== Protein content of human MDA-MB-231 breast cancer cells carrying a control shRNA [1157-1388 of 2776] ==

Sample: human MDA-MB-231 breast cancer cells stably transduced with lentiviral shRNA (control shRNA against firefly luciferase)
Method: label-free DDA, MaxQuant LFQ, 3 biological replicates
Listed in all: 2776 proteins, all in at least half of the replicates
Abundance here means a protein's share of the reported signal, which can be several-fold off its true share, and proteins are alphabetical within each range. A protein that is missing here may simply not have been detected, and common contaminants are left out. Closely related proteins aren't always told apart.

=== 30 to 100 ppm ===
ACAA1 (3-ketoacyl-CoA thiolase, peroxisomal); ACAD9 (Complex I assembly factor ACAD9, mitochondrial); ACSL4 (Long-chain-fatty-acid--CoA ligase 4); ACTL6A (Actin-like protein 6A); ADRM1 (Proteasomal ubiquitin receptor ADRM1); ADSS2 (Adenylosuccinate synthetase isozyme 2); AFG3L2 (Mitochondrial inner membrane m-AAA protease component AFG3L2); AHCTF1 (Protein ELYS); AHNAK2 (Protein AHNAK2); AIMP2 (Aminoacyl tRNA synthase complex-interacting multifunctional protein 2); ALDH9A1 (4-trimethylaminobutyraldehyde dehydrogenase); AP1M1 (AP-1 complex subunit mu-1); ARHGAP1 (Rho GTPase-activating protein 1); ARHGEF2 (Rho guanine nucleotide exchange factor 2); ARL8B/ARL8A (ADP-ribosylation factor-like protein 8B); ATP5PB (ATP synthase peripheral stalk subunit b, mitochondrial); ATP5PF (ATP synthase peripheral stalk subunit F6, mitochondrial); ATXN10 (Ataxin-10); BCCIP (BRCA2 and CDKN1A-interacting protein); BLVRA (Biliverdin reductase A); BMS1 (Ribosome biogenesis protein BMS1 homolog); BZW2 (eIF5-mimic protein 1); CAT (Catalase); CCDC86 (Coiled-coil domain-containing protein 86); CDK11A/CDK11B (Cyclin-dependent kinase 11A); CERS2 (Ceramide synthase 2); CHCHD2/CHCHD2P9 (Coiled-coil-helix-coiled-coil-helix domain-containing protein 2); CHMP4B (Charged multivesicular body protein 4b); CHTOP (Chromatin target of PRMT1 protein); CISD2 (CDGSH iron-sulfur domain-containing protein 2).
CLPP (ATP-dependent Clp protease proteolytic subunit, mitochondrial); CLTB (Clathrin light chain B); COMT (Catechol O-methyltransferase); COPS4 (COP9 signalosome complex subunit 4); COPZ1 (Coatomer subunit zeta-1); COX7A2 (Cytochrome c oxidase subunit 7A2, mitochondrial); CPT1A (Carnitine O-palmitoyltransferase 1, liver isoform); CSTF3 (Cleavage stimulation factor subunit 3); CTNNBL1 (Beta-catenin-like protein 1); CTNND1 (Catenin delta-1); CTPS1 (CTP synthase 1); CUTA (Protein CutA); DAZAP1 (DAZ-associated protein 1); DCUN1D5 (DCN1-like protein 5); DDX23 (Probable ATP-dependent RNA helicase DDX23); DHCR24 (Delta(24)-sterol reductase); DIABLO (Diablo IAP-binding mitochondrial protein); DNAJA2 (DnaJ homolog subfamily A member 2); DNAJC7 (DnaJ homolog subfamily C member 7); DNAJC8 (DnaJ homolog subfamily C member 8); DNTTIP2 (Deoxynucleotidyltransferase terminal-interacting protein 2); DRAP1 (Dr1-associated corepressor); ECH1 (Delta(3,5)-Delta(2,4)-dienoyl-CoA isomerase, mitochondrial); EDF1 (Endothelial differentiation-related factor 1); EIF1AX/EIF1AY (Eukaryotic translation initiation factor 1A, X-chromosomal); EIF2B1 (Translation initiation factor eIF2B subunit alpha); EMC1 (ER membrane protein complex subunit 1); EML4 (Echinoderm microtubule-associated protein-like 4); EPB41L2 (Band 4.1-like protein 2); ERAP1 (Endoplasmic reticulum aminopeptidase 1).
ESYT2 (Extended synaptotagmin-2); ETFA (Electron transfer flavoprotein subunit alpha, mitochondrial); ETHE1 (Persulfide dioxygenase ETHE1, mitochondrial); FABP5 (Fatty acid-binding protein 5); FAM50A (Protein FAM50A); FHL2 (Four and a half LIM domains protein 2); GBE1 (1,4-alpha-glucan-branching enzyme); GBP1 (Guanylate-binding protein 1); GCLM (Glutamate--cysteine ligase regulatory subunit); GDI1 (Rab GDP dissociation inhibitor alpha); GMFB (Glia maturation factor beta); GPRC5A (Retinoic acid-induced protein 3); GSPT1/GSPT2 (Eukaryotic peptide chain release factor GTP-binding subunit ERF3A); GTF2F1 (General transcription factor IIF subunit 1); H1-10 (Histone H1.10); HACD3 (Very-long-chain (3R)-3-hydroxyacyl-CoA dehydratase 3); HEBP1 (Heme-binding protein 1); HINT2 (Adenosine 5'-monophosphoramidase HINT2); HSD17B11 (Estradiol 17-beta-dehydrogenase 11); HSPA4L (Heat shock 70 kDa protein 4L); IFI16 (Gamma-interferon-inducible protein 16); IFITM3/IFITM1/IFITM2 (Interferon-induced transmembrane protein 3); IK (Protein Red); ILVBL (2-hydroxyacyl-CoA lyase 2); IPO9 (Importin-9); ISG15 (Ubiquitin-like protein ISG15); ITGA2 (Integrin alpha-2); KGD4 (Alpha-ketoglutarate dehydrogenase component 4); KLC1 (Kinesin light chain 1); KRI1 (Protein KRI1 homolog).
LPCAT1 (Lysophosphatidylcholine acyltransferase 1); LRPAP1 (Alpha-2-macroglobulin receptor-associated protein); LSS (Lanosterol synthase); LUZP1 (Leucine zipper protein 1); MAGED2 (Melanoma-associated antigen D2); MAN2A1 (Alpha-mannosidase 2); MBNL1 (Muscleblind-like protein 1); MESD (LRP chaperone MESD); MOGS (Mannosyl-oligosaccharide glucosidase); MRPS7 (Small ribosomal subunit protein uS7m); MRTO4 (mRNA turnover protein 4 homolog); MTPN (Myotrophin); MTREX (Exosome RNA helicase MTR4); MYADM (Myeloid-associated differentiation marker); MYDGF (Myeloid-derived growth factor); NCSTN (Nicastrin); NDUFA4 (Cytochrome c oxidase subunit NDUFA4); NEDD8 (Ubiquitin-like protein NEDD8); NEK7 (Serine/threonine-protein kinase Nek7); NHERF2 (Na(+)/H(+) exchange regulatory cofactor NHE-RF2); NPC1 (NPC intracellular cholesterol transporter 1); NRAS/HRAS (GTPase NRas); NSFL1C (NSFL1 cofactor p47); NUCKS1 (Nuclear ubiquitous casein and cyclin-dependent kinase substrate 1); NUP133 (Nuclear pore complex protein Nup133); NUP50 (Nuclear pore complex protein Nup50); NUP62 (Nuclear pore glycoprotein p62); NXF1 (Nuclear RNA export factor 1); OCIAD1 (OCIA domain-containing protein 1); OSBPL3 (Oxysterol-binding protein-related protein 3).
P4HA2 (Prolyl 4-hydroxylase subunit alpha-2); PAFAH1B1 (Platelet-activating factor acetylhydrolase IB subunit beta); PAFAH1B2 (Platelet-activating factor acetylhydrolase IB subunit alpha2); PAFAH1B3 (Platelet-activating factor acetylhydrolase IB subunit alpha1); PDHA1 (Pyruvate dehydrogenase E1 component subunit alpha, somatic form, mitochondrial); PDHX (Pyruvate dehydrogenase protein X component, mitochondrial); PDS5B (Sister chromatid cohesion protein PDS5 homolog B); PFDN6 (Prefoldin subunit 6); PFKL (ATP-dependent 6-phosphofructokinase, liver type); PGAM5 (Serine/threonine-protein phosphatase PGAM5, mitochondrial); PGM2 (Phosphopentomutase); PIN1 (Peptidyl-prolyl cis-trans isomerase NIMA-interacting 1); PKN2 (Serine/threonine-protein kinase N2); PLAUR (Urokinase plasminogen activator surface receptor); PLOD2 (Procollagen-lysine,2-oxoglutarate 5-dioxygenase 2); POLR1C (DNA-directed RNA polymerases I and III subunit RPAC1); POLR2B (DNA-directed RNA polymerase II subunit RPB2); POP1 (Ribonucleases P/MRP protein subunit POP1); PPIH (Peptidyl-prolyl cis-trans isomerase H); PPIL1 (Peptidyl-prolyl cis-trans isomerase-like 1); PPP3CA (Protein phosphatase 3 catalytic subunit alpha); PPP6R3 (Serine/threonine-protein phosphatase 6 regulatory subunit 3); PRP4K (Serine/threonine-protein kinase PRP4 homolog); PRPF31 (U4/U6 small nuclear ribonucleoprotein Prp31); PRPS2 (Ribose-phosphate pyrophosphokinase 2); PSMB3 (Proteasome subunit beta type-3); PSMB6 (Proteasome subunit beta type-6); PSMD9 (26S proteasome non-ATPase regulatory subunit 9); PTPRJ (Receptor-type tyrosine-protein phosphatase eta); PVR (Poliovirus receptor).
PXN (Paxillin); PYCR1 (Pyrroline-5-carboxylate reductase 1, mitochondrial); PYCR2 (Pyrroline-5-carboxylate reductase 2); QKI (KH domain-containing RNA-binding protein QKI); RAI14 (Ankycorbin); RBM17 (Splicing factor 45); RBMS2 (RNA-binding motif, single-stranded-interacting protein 2); RDH11 (Retinol dehydrogenase 11); RFTN1 (Raftlin); RGS10 (Regulator of G-protein signaling 10); RHEB (GTP-binding protein Rheb); RIC8A (Chaperone Ric-8A); RNPEP (Aminopeptidase B); RPL37A (Large ribosomal subunit protein eL43); RPL7L1 (Ribosomal protein uL30-like); RRP1 (Ribosomal RNA processing protein 1 homolog A); RRP1B (Ribosomal RNA processing protein 1 homolog B); S100A13 (Protein S100-A13); SAFB2 (Scaffold attachment factor B2); SAR1A (Small COPII coat GTPase SAR1A); SCRN1 (Secernin-1); SEC13 (Protein SEC13 homolog); SEC24C (Protein transport protein Sec24C); SEPTIN11/SEPTIN6 (Septin-11); SF3B5 (Splicing factor 3B subunit 5); SH3GLB1 (Endophilin-B1); SLC25A11 (Mitochondrial 2-oxoglutarate/malate carrier protein); SMARCA4 (SWI/SNF-related matrix-associated actin-dependent regulator of chromatin subfamily A member 4); SMARCC2 (SWI/SNF complex subunit SMARCC2); SMCHD1 (Structural maintenance of chromosomes flexible hinge domain-containing protein 1).
SNX6 (Sorting nexin-6); SOD2 (Superoxide dismutase [Mn], mitochondrial); SPATS2L (SPATS2-like protein); SPTLC1 (Serine palmitoyltransferase 1); SQOR (Sulfide:quinone oxidoreductase, mitochondrial); SRP72 (Signal recognition particle subunit SRP72); SRPK1 (SRSF protein kinase 1); STARD9 (StAR-related lipid transfer protein 9); STAT3 (Signal transducer and activator of transcription 3); STIM1 (Stromal interaction molecule 1); STT3A (Dolichyl-diphosphooligosaccharide--protein glycosyltransferase subunit STT3A); STT3B (Dolichyl-diphosphooligosaccharide--protein glycosyltransferase subunit STT3B); SUCLG1 (Succinate--CoA ligase [ADP/GDP-forming] subunit alpha, mitochondrial); SUMF2 (Inactive C-alpha-formylglycine-generating enzyme 2); SUN1 (SUN domain-containing protein 1); SWAP70 (Switch-associated protein 70); SYMPK (Symplekin); TAPBP (Tapasin); TARDBP (TAR DNA-binding protein 43); TBL3 (Transducin beta-like protein 3); TBRG4 (FAST kinase domain-containing protein 4); TCEA1 (Transcription elongation factor A protein 1); TES (Testin); TIMM13 (Mitochondrial import inner membrane translocase subunit Tim13); TMED5 (Transmembrane emp24 domain-containing protein 5); TMED7 (Transmembrane emp24 domain-containing protein 7); TOMM20 (Mitochondrial import receptor subunit TOM20 homolog); TOMM5 (Mitochondrial import receptor subunit TOM5 homolog); TOR1AIP2 (Torsin-1A-interacting protein 2); TP53 (Cellular tumor antigen p53).
TSR1 (Pre-rRNA-processing protein TSR1 homolog); TXLNA (Alpha-taxilin); U2AF1/U2AF1L4 (Splicing factor U2AF 35 kDa subunit); UBA6 (Ubiquitin-like modifier-activating enzyme 6); UBE2C (Ubiquitin-conjugating enzyme E2 C); UBE2K (Ubiquitin-conjugating enzyme E2 K); UBE2M (NEDD8-conjugating enzyme Ubc12); UBE2T (Ubiquitin-conjugating enzyme E2 T); UGP2 (UTP--glucose-1-phosphate uridylyltransferase); UHRF1 (E3 ubiquitin-protein ligase UHRF1); UQCRB (Cytochrome b-c1 complex subunit 7); USP7 (Ubiquitin carboxyl-terminal hydrolase 7); UTP14A (U3 small nucleolar RNA-associated protein 14 homolog A); VBP1 (Prefoldin subunit 3); VPS26A (Vacuolar protein sorting-associated protein 26A); WARS1 (Tryptophan--tRNA ligase, cytoplasmic); WBP11 (WW domain-binding protein 11); WDR12 (Ribosome biogenesis protein WDR12); YBX3 (Y-box-binding protein 3); YLPM1 (YLP motif-containing protein 1); ZMPSTE24 (CAAX prenyl protease 1 homolog); ZNF326 (DBIRD complex subunit ZNF326).